Title: Plasmodium falciparum PF3D7_1236300 (Tetratricopeptide repeat protein) [Q8I560]

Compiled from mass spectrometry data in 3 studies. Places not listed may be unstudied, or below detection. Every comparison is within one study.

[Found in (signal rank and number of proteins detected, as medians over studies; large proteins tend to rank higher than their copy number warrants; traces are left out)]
cultured cells (Plasmodium falciparum with Homo sapiens) | no. 1600 of 2600 (1 study)
cultured cells | no. 2100 of 4100 (1 study)
asexual blood stage (Plasmodium falciparum with Homo sapiens) | no. 3000 of 5900 (1 study)
gametocytes | no. 2800 of 4700 (1 study)